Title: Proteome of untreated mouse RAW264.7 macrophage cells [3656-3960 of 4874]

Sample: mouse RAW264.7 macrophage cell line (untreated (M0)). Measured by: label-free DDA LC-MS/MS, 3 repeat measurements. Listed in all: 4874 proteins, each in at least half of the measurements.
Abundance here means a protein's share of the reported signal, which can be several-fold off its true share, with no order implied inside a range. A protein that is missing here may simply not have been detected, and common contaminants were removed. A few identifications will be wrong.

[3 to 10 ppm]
• Aak1, AP2-associated protein kinase 1 [Q3UHJ0]
• Abcf3, ATP-binding cassette sub-family F member 3 [Q8K268]
• Acox1, Peroxisomal acyl-coenzyme A oxidase 1 [Q9R0H0]
• Agap3, Arf-GAP with GTPase, ANK repeat and PH domain-containing protein 3 [Q8VHH5]
• Agpat3, 1-acyl-sn-glycerol-3-phosphate acyltransferase gamma [Q9D517]
• Aifm2, Ferroptosis suppressor protein 1 [Q8BUE4]
• Akr1c13, Aldo-keto reductase family 1 member C13 [Q8VC28]
• Akt3, RAC-gamma serine/threonine-protein kinase [Q9WUA6]
• Aldh6a1, Methylmalonate-semialdehyde/malonate-semialdehyde dehydrogenase [acylating], mitochondrial [Q9EQ20]
• Alg1, Chitobiosyldiphosphodolichol beta-mannosyltransferase [Q921Q3]
• Ankle2, Ankyrin repeat and LEM domain-containing protein 2 [Q6P1H6]
• Antkmt, Adenine nucleotide translocase lysine N-methyltransferase [Q501J2]
• Arhgap12, Rho GTPase-activating protein 12 [Q8C0D4]
• Arl6, ADP-ribosylation factor-like protein 6 [O88848]
• Arpin, Arpin [Q9D0A3]
• Ascc2, Activating signal cointegrator 1 complex subunit 2 [Q91WR3]
• Atl2, Atlastin-2 [Q6PA06]
• Atp2c1, Calcium-transporting ATPase type 2C member 1 [Q80XR2]
• Baiap2, BAR/IMD domain-containing adapter protein 2 [Q8BKX1]
• Bnip3, BCL2/adenovirus E1B 19 kDa protein-interacting protein 3 [O55003]
• Bub1b, Mitotic checkpoint serine/threonine-protein kinase BUB1 beta [Q9Z1S0]
• Calcrl, Calcitonin gene-related peptide type 1 receptor [Q9R1W5]
• Casp9, Caspase-9 [Q8C3Q9]
• Ccnh, Cyclin-H [Q61458]
• Cd36, Platelet glycoprotein 4 [Q08857]
• Cd81, CD81 antigen [P35762]
• Cdc27, Cell division cycle protein 27 homolog [A2A6Q5]
• Cdc37l1, Hsp90 co-chaperone Cdc37-like 1 [Q9CZP7]
• Cdc42ep4, Cdc42 effector protein 4 [Q9JM96]
• Cdk2ap1, Cyclin-dependent kinase 2-associated protein 1 [O35207]
• Cdkn1a, Cyclin-dependent kinase inhibitor 1 [P39689]
• Cenpa, Histone H3-like centromeric protein A [O35216]
• Cenpc, Centromere protein C [P49452]
• Cfap20, Cilia- and flagella-associated protein 20 [Q8BTU1]
• Chaf1b, Chromatin assembly factor 1 subunit B [Q9D0N7]
• Chkb, Choline/ethanolamine kinase [O55229]
• Cirbp, Cold-inducible RNA-binding protein [P60824]
• Clec16a, Protein CLEC16A [Q80U30]
• Clp1, Polyribonucleotide 5'-hydroxyl-kinase Clp1 [Q99LI9]
• Cmc1, COX assembly mitochondrial protein homolog [Q9CPZ8]
• Cnot6l, CCR4-NOT transcription complex subunit 6-like [Q8VEG6]
• Cog5, Conserved oligomeric Golgi complex subunit 5 [Q8C0L8]
• Commd1, COMM domain-containing protein 1 [Q8K4M5]
• Coq8b, Atypical kinase COQ8B, mitochondrial [Q566J8]
• Dbr1, Lariat debranching enzyme [Q923B1]
• Dcaf7, DDB1- and CUL4-associated factor 7 [P61963]
• Dctn5, Dynactin subunit 5 [Q9QZB9]
• Ddx49, Probable ATP-dependent RNA helicase DDX49 [Q4FZF3]
• Ddx50, ATP-dependent RNA helicase DDX50 [Q99MJ9]
• Def6, Differentially expressed in FDCP 6 [Q8C2K1]
• Dph7, Diphthine methyltransferase [Q9CYU6]
• Dus2, tRNA-dihydrouridine(20) synthase [NAD(P)+]-like [Q9D7B1]
• Eef1akmt1, EEF1A lysine methyltransferase 1 [Q9CY45]
• Eef1akmt2, EEF1A lysine methyltransferase 2 [Q9D853]
• Ei24, Etoposide-induced protein 2.4 [Q61070]
• Eif2s3y, Eukaryotic translation initiation factor 2 subunit 3, Y-linked [Q9Z0N2]
• Eif4e2, Eukaryotic translation initiation factor 4E type 2 [Q8BMB3]
• Emc4, ER membrane protein complex subunit 4 [Q9CZX9]
• Emc6, ER membrane protein complex subunit 6 [Q9CQW0]
• Engase, Cytosolic endo-beta-N-acetylglucosaminidase [Q8BX80]
• Erc1, ELKS/Rab6-interacting/CAST family member 1 [Q99MI1]
• Ercc6l, DNA excision repair protein ERCC-6-like [Q8BHK9]
• Erg28, Ergosterol biosynthetic protein 28 homolog [Q9ERY9]
• Etv6, Transcription factor ETV6 [P97360]
• Evl, Ena/VASP-like protein [P70429]
• Exoc6, Exocyst complex component 6 [Q8R313]
• Faim, Fas apoptotic inhibitory molecule 1 [Q9WUD8]
• Fam111a, Serine protease FAM111A [Q9D2L9]
• Fam241a, Uncharacterized protein FAM241A [Q9CZL2]
• Fdx2, Ferredoxin-2, mitochondrial [Q9CPW2]
• Focad, Focadhesin [A2AKG8]
• Foxk1, Forkhead box protein K1 [P42128]
• Frmd8, FERM domain-containing protein 8 [Q3UFK8]
• Fyttd1, UAP56-interacting factor [Q91Z49]
• Gbe1, 1,4-alpha-glucan-branching enzyme [Q9D6Y9]
• Gbp1, Guanylate-binding protein 1 [Q01514]
• Gng10, Guanine nucleotide-binding protein G(I)/G(S)/G(O) subunit gamma-10 [Q9CXP8]
• Gskip, GSK3B-interacting protein [Q8BGR8]
• Gtf3c5, General transcription factor 3C polypeptide 5 [Q8R2T8]
• H2-Q8, H-2 class I histocompatibility antigen, Q8 alpha chain [P14430]
• Hax1, HCLS1-associated protein X-1 [O35387]
• Hemk2, Methyltransferase HEMK2 [Q6SKR2]
• Hikeshi, Protein Hikeshi [Q9DD02]
• Hip1, Huntingtin-interacting protein 1 [Q8VD75]
• Hmg20a, High mobility group protein 20A [Q9DC33]
• Hsbp1, Heat shock factor-binding protein 1 [Q9CQZ1]
• Hspa13, Heat shock 70 kDa protein 13 [Q8BM72]
• Hspa2, Heat shock-related 70 kDa protein 2 [P17156]
• Ifi211, Interferon-activable protein 211 [P0DOV1]
• Igsf8, Immunoglobulin superfamily member 8 [Q8R366]
• Incenp, Inner centromere protein [Q9WU62]
• Ints11, Integrator complex subunit 11 [Q9CWS4]
• Ints14, Integrator complex subunit 14 [Q8R3P6]
• Ints2, Integrator complex subunit 2 [Q80UK8]
• Irak4, Interleukin-1 receptor-associated kinase 4 [Q8R4K2]
• Irgq, Immunity-related GTPase family Q protein [Q8VIM9]
• Isy1, Pre-mRNA-splicing factor ISY1 homolog [Q69ZQ2]
• Itm2b, Integral membrane protein 2B [O89051]
• Kdelr1, ER lumen protein-retaining receptor 1 [Q99JH8]
• Kdsr, 3-ketodihydrosphingosine reductase [Q6GV12]
• Kif1b, Kinesin-like protein KIF1B [Q60575]
• Kin, DNA/RNA-binding protein KIN17 [Q8K339]
• Klc4, Kinesin light chain 4 [Q9DBS5]
• Kpna1, Importin subunit alpha-5 [Q60960]
• Ldlr, Low-density lipoprotein receptor [P35951]
• Lemd3, Inner nuclear membrane protein Man1 [Q9WU40]
• Lgals9, Galectin-9 [O08573]
• Lhpp, Phospholysine phosphohistidine inorganic pyrophosphate phosphatase [Q9D7I5]
• Lias, Lipoyl synthase, mitochondrial [Q99M04]
• Lilrb4b, Leukocyte immunoglobulin-like receptor subfamily B member 4B [Q61450]
• Llph, Protein LLP homolog [Q9D945]
• Lpl, Lipoprotein lipase [P11152]
• Lrch1, Leucine-rich repeat and calponin homology domain-containing protein 1 [P62046]
• Lrrc20, Leucine-rich repeat-containing protein 20 [Q8CI70]
• Lrrc57, Leucine-rich repeat-containing protein 57 [Q9D1G5]
• Lrrc8d, Volume-regulated anion channel subunit LRRC8D [Q8BGR2]
• Mad2l1bp, MAD2L1-binding protein [Q9DCX1]
• Mafg, Transcription factor MafG [O54790]
• Malt1, Mucosa-associated lymphoid tissue lymphoma translocation protein 1 homolog [Q2TBA3]
• Map1lc3b, Microtubule-associated protein 1 light chain 3 beta [Q9CQV6]
• Mapre2, Microtubule-associated protein RP/EB family member 2 [Q8R001]
• Mbd1, Methyl-CpG-binding domain protein 1 [Q9Z2E2]
• Mboat7, Membrane-bound acylglycerophosphatidylinositol O-acyltransferase MBOAT7 [Q8CHK3]
• Mcat, Malonyl-CoA-acyl carrier protein transacylase, mitochondrial [Q8R3F5]
• Meaf6, Chromatin modification-related protein MEAF6 [Q2VPQ9]
• Med15, Mediator of RNA polymerase II transcription subunit 15 [Q924H2]
• Med21, Mediator of RNA polymerase II transcription subunit 21 [Q9CQ39]
• Mfsd5, Molybdate-anion transporter [Q921Y4]
• Micu1, Calcium uptake protein 1, mitochondrial [Q8VCX5]
• Mindy1, Ubiquitin carboxyl-terminal hydrolase MINDY-1 [Q76LS9]
• Mink1, Misshapen-like kinase 1 [Q9JM52]
• Mkln1, Muskelin [O89050]
• Mmgt1, ER membrane protein complex subunit 5 [Q8K273]
• Mon2, Protein MON2 homolog [Q80TL7]
• Morf4l1, Mortality factor 4-like protein 1 [P60762]
• Mpc1, Mitochondrial pyruvate carrier 1 [P63030]
• Mphosph6, M-phase phosphoprotein 6 [Q9D1Q1]
• Mrpl10, Large ribosomal subunit protein uL10m [Q3TBW2]
• Mrpl30, Large ribosomal subunit protein uL30m [Q9D7N6]
• Mrpl33, Large ribosomal subunit protein bL33m [Q9CQP0]
• Mrpl55, Large ribosomal subunit protein mL55 [Q9CZ83]
• Mrps14, Small ribosomal subunit protein uS14m [Q9CR88]
• Mrrf, Ribosome-recycling factor, mitochondrial [Q9D6S7]
• Mtmr14, Phosphatidylinositol-3,5-bisphosphate 3-phosphatase MTMR14 [Q8VEL2]
• Mvb12a, Multivesicular body subunit 12A [Q78HU3]
• Mycbp2, E3 ubiquitin-protein ligase MYCBP2 [Q7TPH6]
• Ncor1, Nuclear receptor corepressor 1 [Q60974]
• Necap1, Adaptin ear-binding coat-associated protein 1 [Q9CR95]
• Neil1, Endonuclease 8-like 1 [Q8K4Q6]
• Nfat5, Nuclear factor of activated T-cells 5 [Q9WV30]
• Nfatc2, Nuclear factor of activated T-cells, cytoplasmic 2 [Q60591]
• Nfic, Nuclear factor 1 C-type [P70255]
• Nfya, Nuclear transcription factor Y subunit alpha [P23708]
• Nmes1, Normal mucosa of esophagus-specific gene 1 protein [Q810Q5]
• Nusap1, Nucleolar and spindle-associated protein 1 [Q9ERH4]
• Orc2, Origin recognition complex subunit 2 [Q60862]
• Orc4, Origin recognition complex subunit 4 [O88708]
• Osbpl9, Oxysterol-binding protein-related protein 9 [A2A8Z1]
• Oxnad1, Oxidoreductase NAD-binding domain-containing protein 1 [Q8VE38]
• Paip1, Polyadenylate-binding protein-interacting protein 1 [Q8VE62]
• Pbk, Lymphokine-activated killer T-cell-originated protein kinase [Q9JJ78]
• Pclaf, PCNA-associated factor [Q9CQX4]
• Pdcd2, Programmed cell death protein 2 [P46718]
• Peds1, Plasmanylethanolamine desaturase 1 [Q99LQ7]
• Pfkm, ATP-dependent 6-phosphofructokinase, muscle type [P47857]
• Phactr4, Phosphatase and actin regulator 4 [Q501J7]
• Pigu, GPI-anchor transamidase component PIGU [Q8K358]
• Pip4p2, Type 2 phosphatidylinositol 4,5-bisphosphate 4-phosphatase [Q9CZX7]
• Plekhf2, Pleckstrin homology domain-containing family F member 2 [Q91WB4]
• Plekhm1, Pleckstrin homology domain-containing family M member 1 [Q7TSI1]
• Plscr3, Phospholipid scramblase 3 [Q9JIZ9]
• Plxna1, Plexin-A1 [P70206]
• Pole4, DNA polymerase epsilon subunit 4 [Q9CQ36]
• Polr1c, DNA-directed RNA polymerases I and III subunit RPAC1 [P52432]
• Polr1d, DNA-directed RNA polymerases I and III subunit RPAC2 [P97304]
• Polr3k, DNA-directed RNA polymerase III subunit RPC10 [Q9CQZ7]
• Ppcdc, Phosphopantothenoylcysteine decarboxylase [Q8BZB2]
• Ppcs, Phosphopantothenate--cysteine ligase [Q8VDG5]
• Ppfibp1, Liprin-beta-1 [Q8C8U0]
• Ppic, Peptidyl-prolyl cis-trans isomerase C [P30412]
• Ppil3, Peptidyl-prolyl cis-trans isomerase-like 3 [Q9D6L8]
• Ppm1b, Protein phosphatase 1B [P36993]
• Ppp2r2d, Serine/threonine-protein phosphatase 2A 55 kDa regulatory subunit B delta isoform [Q925E7]
• Ppt2, Lysosomal thioesterase PPT2 [O35448]
• Prkab1, 5'-AMP-activated protein kinase subunit beta-1 [Q9R078]
• Pygm, Glycogen phosphorylase, muscle form [Q9WUB3]
• Pyhin1, Pyrin and HIN domain-containing protein 1 [Q8BV49]
• Q8C5K5, Uncharacterized protein CXorf38 homolog
• Q8VE95, UPF0598 protein C8orf82 homolog
• Qpctl, Glutaminyl-peptide cyclotransferase-like protein [Q8BH73]
• Rabggtb, Geranylgeranyl transferase type-2 subunit beta [P53612]
• Rabif, Guanine nucleotide exchange factor MSS4 [Q91X96]
• Rad18, E3 ubiquitin-protein ligase RAD18 [Q9QXK2]
• Rasa3, Ras GTPase-activating protein 3 [Q60790]
• Rbks, Ribokinase [Q8R1Q9]
• Rbl1, Retinoblastoma-like protein 1 [Q64701]
• Rbm5, RNA-binding protein 5 [Q91YE7]
• Rdh13, Retinol dehydrogenase 13 [Q8CEE7]
• Reps1, RalBP1-associated Eps domain-containing protein 1 [O54916]
• Retreg2, Reticulophagy regulator 2 [Q6NS82]
• Rex1bd, Required for excision 1-B domain-containing protein [Q9CYZ6]
• Ripk2, Receptor-interacting serine/threonine-protein kinase 2 [P58801]
• Rmdn1, Regulator of microtubule dynamics protein 1 [Q9DCV4]
• Rnf214, RING finger protein 214 [Q8BFU3]
• Rnf220, E3 ubiquitin-protein ligase Rnf220 [Q6PDX6]
• Rpp25l, Ribonuclease P protein subunit p25-like protein [Q99JH1]
• Rpp40, Ribonuclease P protein subunit p40 [Q8R1F9]
• Rps6ka4, Ribosomal protein S6 kinase alpha-4 [Q9Z2B9]
• Rps6ka5, Ribosomal protein S6 kinase alpha-5 [Q8C050]
• Rpusd4, Pseudouridylate synthase RPUSD4, mitochondrial [Q9CWX4]
• Rrp8, Ribosomal RNA-processing protein 8 [Q9DB85]
• S100a1, Protein S100-A1 [P56565]
• Scarb2, Lysosome membrane protein 2 [O35114]
• Scd2, Stearoyl-CoA desaturase 2 [P13011]
• Sco2, Protein SCO2 homolog, mitochondrial [Q8VCL2]
• Sde2, Splicing regulator SDE2 [Q8K1J5]
• Selenot, Thioredoxin reductase-like selenoprotein T [P62342]
• Sema4d, Semaphorin-4D [O09126]
• Serpine1, Plasminogen activator inhibitor 1 [P22777]
• Setd7, Histone-lysine N-methyltransferase SETD7 [Q8VHL1]
• Sh3bgrl2, SH3 domain-binding glutamic acid-rich-like protein 2 [Q8BG73]
• Sh3kbp1, SH3 domain-containing kinase-binding protein 1 [Q8R550]
• Shoc2, Leucine-rich repeat protein SHOC-2 [O88520]
• Slc17a5, Sialin [Q8BN82]
• Slc20a1, Sodium-dependent phosphate transporter 1 [Q61609]
• Slc30a5, Proton-coupled zinc antiporter SLC30A5 [Q8R4H9]
• Slc33a1, Acetyl-coenzyme A transporter 1 [Q99J27]
• Slc35a1, CMP-sialic acid transporter [Q61420]
• Slc50a1, Sugar transporter SWEET1 [Q9CXK4]
• Slc6a12, Sodium- and chloride-dependent betaine transporter [P31651]
• Slc9a1, Sodium/hydrogen exchanger 1 [Q61165]
• Smarca2, SWI/SNF-related matrix-associated actin-dependent regulator of chromatin subfamily A member 2 [Q6DIC0]
• Smn1, Survival motor neuron protein [P97801]
• Smpd2, Sphingomyelin phosphodiesterase 2 [O70572]
• Snapin, SNARE-associated protein Snapin [Q9Z266]
• Snip1, Smad nuclear-interacting protein 1 [Q8BIZ6]
• Snx18, Sorting nexin-18 [Q91ZR2]
• Snx7, Sorting nexin-7 [Q9CY18]
• Snx8, Sorting nexin-8 [Q8CFD4]
• Sphk2, Sphingosine kinase 2 [Q9JIA7]
• Spryd4, SPRY domain-containing protein 4 [Q91WK1]
• St3gal6, Type 2 lactosamine alpha-2,3-sialyltransferase [Q8VIB3]
• Stam, Signal transducing adapter molecule 1 [P70297]
• Stambp, STAM-binding protein [Q9CQ26]
• Stau1, Double-stranded RNA-binding protein Staufen homolog 1 [Q9Z108]
• Sting1, Stimulator of interferon genes protein [Q3TBT3]
• Stn1, CST complex subunit STN1 [Q8K2X3]
• Strn4, Striatin-4 [P58404]
• Stx17, Syntaxin-17 [Q9D0I4]
• Stx18, Syntaxin-18 [Q8VDS8]
• Stx6, Syntaxin-6 [Q9JKK1]
• Swi5, DNA repair protein SWI5 homolog [Q8K3D3]
• Syngr1, Synaptogyrin-1 [O55100]
• Synj2bp, Synaptojanin-2-binding protein [Q9D6K5]
• Synrg, Synergin gamma [Q5SV85]
• Taco1, Translational activator of cytochrome c oxidase 1 [Q8K0Z7]
• Tbc1d10b, TBC1 domain family member 10B [Q8BHL3]
• Tbp, TATA-box-binding protein [P29037]
• Tfb1m, Dimethyladenosine transferase 1, mitochondrial [Q8JZM0]
• Tgm2, Protein-glutamine gamma-glutamyltransferase 2 [P21981]
• Timm17a, Mitochondrial import inner membrane translocase subunit Tim17-A [Q9Z0V8]
• Timm17b, Mitochondrial import inner membrane translocase subunit Tim17-B [Q9Z0V7]
• Tlk1, Serine/threonine-protein kinase tousled-like 1 [Q8C0V0]
• Tmem209, Transmembrane protein 209 [Q8BRG8]
• Tmem30a, Cell cycle control protein 50A [Q8VEK0]
• Tmx4, Thioredoxin-related transmembrane protein 4 [Q8C0L0]
• Tnip1, TNFAIP3-interacting protein 1 [Q9WUU8]
• Tor1aip2, Torsin-1A-interacting protein 2 [Q8BYU6]
• Tpmt, Thiopurine S-methyltransferase [O55060]
• Tprg1l, Tumor protein p63-regulated gene 1-like protein [Q9DBS2]
• Tpx2, Targeting protein for Xklp2 [A2APB8]
• Trappc2l, Trafficking protein particle complex subunit 2-like protein [Q9JME7]
• Trem2, Triggering receptor expressed on myeloid cells 2 [Q99NH8]
• Trim21, E3 ubiquitin-protein ligase TRIM21 [Q62191]
• Ttn, Titin [A2ASS6]
• Ube2c, Ubiquitin-conjugating enzyme E2 C [Q9D1C1]
• Ube2r2, Ubiquitin-conjugating enzyme E2 R2 [Q6ZWZ2]
• Ubr7, Putative E3 ubiquitin-protein ligase UBR7 [Q8BU04]
• Ubxn7, UBX domain-containing protein 7 [Q6P5G6]
• Uqcc1, Ubiquinol-cytochrome c reductase complex assembly factor 1 [Q9CWU6]
• Usp3, Ubiquitin carboxyl-terminal hydrolase 3 [Q91W36]
• Usp48, Ubiquitin carboxyl-terminal hydrolase 48 [Q3V0C5]
• Vamp3, Vesicle-associated membrane protein 3 [P63024]
• Vav3, Guanine nucleotide exchange factor VAV3 [Q9R0C8]
• Vipas39, Spermatogenesis-defective protein 39 homolog [Q8BGQ1]
• Vma12, Vacuolar ATPase assembly protein VMA12 [Q5SYH2]
• Vmp1, Vacuole membrane protein 1 [Q99KU0]
• Vti1a, Vesicle transport through interaction with t-SNAREs homolog 1A [O89116]
• Washc3, WASH complex subunit 3 [Q9CR27]
• Wbp4, WW domain-binding protein 4 [Q61048]
• Wdr4, tRNA (guanine-N(7)-)-methyltransferase non-catalytic subunit WDR4 [Q9EP82]
• Wdr55, WD repeat-containing protein 55 [Q9CX97]
• Wls, Protein wntless homolog [Q6DID7]
• Wtap, Pre-mRNA-splicing regulator WTAP [Q9ER69]
• Yipf4, Protein YIPF4 [Q8C407]
• Yipf5, Protein YIPF5 [Q9EQQ2]
• Yju2, Splicing factor YJU2 [Q9D6J3]
• Ypel5, Protein yippee-like 5 [P62700]
• Zc3hc1, Zinc finger C3HC-type protein 1 [Q80YV2]
• Zfand6, AN1-type zinc finger protein 6 [Q9DCH6]
• Zfp91, E3 ubiquitin-protein ligase ZFP91 [Q62511]
• Zmat2, Zinc finger matrin-type protein 2 [Q9CPW7]
• Zmiz1, Zinc finger MIZ domain-containing protein 1 [Q6P1E1]
• Znf280c, Zinc finger protein 280C [Q6P3Y5]
• Zng1, Zinc-regulated GTPase metalloprotein activator 1 [Q8VEH6]